== Human HEK cells overexpressing wild-type AFG3L2 versus uninduced ==

HEK cells carrying a doxycycline-inducible His-tagged wild-type AFG3L2 were either induced with doxycycline or left uninduced with DMSO, and whole-cell proteomes were compared. AFG3L2 is the ATPase and protease subunit of the mitochondrial m-AAA protease, which degrades misfolded or surplus inner-membrane proteins and processes some mitochondrial precursors.

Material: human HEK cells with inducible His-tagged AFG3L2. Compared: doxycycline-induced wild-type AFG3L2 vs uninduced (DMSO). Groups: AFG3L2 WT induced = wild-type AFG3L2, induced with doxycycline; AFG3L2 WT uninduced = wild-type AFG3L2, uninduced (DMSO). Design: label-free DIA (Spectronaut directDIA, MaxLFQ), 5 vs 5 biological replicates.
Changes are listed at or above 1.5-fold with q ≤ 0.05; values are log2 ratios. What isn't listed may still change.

Of 8707 proteins compared, 7 were higher and 21 lower in “AFG3L2 WT induced” than in “AFG3L2 WT uninduced”.

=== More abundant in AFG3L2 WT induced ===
  AFG3L2, Mitochondrial inner membrane m-AAA protease component AFG3L2 — +3.2, 5/5 agree
  SLC6A9, Sodium- and chloride-dependent glycine transporter 1 — +1.5, 5/5 agree
  CDO1, Cysteine dioxygenase type 1 — +1.3, 5/5 agree
  PCK2, Phosphoenolpyruvate carboxykinase [GTP], mitochondrial — +1.0, 5/5 agree
  TMEM161A, Transmembrane protein 161A — +0.7, 5/5 agree
  IFRD1, Interferon-related developmental regulator 1 — +0.7, 5/5 agree
  CETN3, Centrin-3 — +0.6, 5/5 agree

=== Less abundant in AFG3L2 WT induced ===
  COX15, Heme A synthase COX15 — -2.2, 5/5 agree
  SLC25A33, Solute carrier family 25 member 33 — -1.8, 5/5 agree
  MRS2, Magnesium transporter MRS2 homolog, mitochondrial — -1.8, 5/5 agree
  COQ4, Ubiquinone biosynthesis protein COQ4 homolog, mitochondrial — -1.7, 4/4 agree
  COX7A2L, Cytochrome c oxidase subunit 7A2-like, mitochondrial — -1.6, 5/5 agree
  SURF1, Surfeit locus protein 1 — -1.3, 5/5 agree
  COQ10B, Coenzyme Q-binding protein COQ10 homolog B, mitochondrial — -1.2, 5/5 agree
  MICU2, Calcium uptake protein 2, mitochondrial — -1.1, 5/5 agree
  FAM210A, Protein FAM210A — -1.0, 5/5 agree
  BRMS1L, Breast cancer metastasis-suppressor 1-like protein — -0.8, 5/5 agree
  WSB1, WD repeat and SOCS box-containing protein 1 — -0.8, 5/5 agree
  MT-ND5, NADH-ubiquinone oxidoreductase chain 5 — -0.8, 5/5 agree
  OXA1L, Mitochondrial inner membrane protein OXA1L — -0.7, 5/5 agree
  COX16, Cytochrome c oxidase assembly protein COX16 homolog, mitochondrial — -0.7, 5/5 agree
  MARS2, Methionine--tRNA ligase, mitochondrial — -0.7, 5/5 agree
  GHITM, Growth hormone-inducible transmembrane protein — -0.6, 5/5 agree
  SEC62, Translocation protein SEC62 — -0.6, 5/5 agree
  CCDC51, Mitochondrial potassium channel — -0.6, 5/5 agree
  NDUFA9, NADH dehydrogenase [ubiquinone] 1 alpha subcomplex subunit 9, mitochondrial — -0.6, 5/5 agree
  POLRMT, DNA-directed RNA polymerase, mitochondrial — -0.6, 5/5 agree
  NDUFS5, NADH dehydrogenase [ubiquinone] iron-sulfur protein 5 — -0.6, 5/5 agree

Raising AFG3L2 levels lowers several mitochondrial proteins involved in cytochrome c oxidase assembly (COX15, SURF1, COX16, COX7A2L), coenzyme Q synthesis (COQ4, COQ10B) and ion handling (MRS2, MICU2, CCDC51), consistent with increased proteolysis in the inner membrane. A few proteins such as PCK2 and SLC6A9, both stress-response targets, rise modestly. Doxycycline itself can weakly inhibit mitochondrial translation, which is worth keeping in mind for small changes.